Danio rerio actn3a (Actinin alpha 3a)

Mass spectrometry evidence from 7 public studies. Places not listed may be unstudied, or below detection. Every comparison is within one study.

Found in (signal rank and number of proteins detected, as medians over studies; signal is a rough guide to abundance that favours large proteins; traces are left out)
- larva; no. 22 of 3700 (2 studies, 10 to 35)
- larval trunk; no. 90 of 5700 (1 study)
- embryo; no. 280 of 1000 (2 studies, 270 to 280)
- atrium; no. 3400 of 5300 (1 study)

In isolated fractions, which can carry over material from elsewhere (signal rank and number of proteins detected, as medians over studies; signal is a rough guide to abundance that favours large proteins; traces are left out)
- skeletal muscle, mitochondria; no. 250 of 1100 (1 study)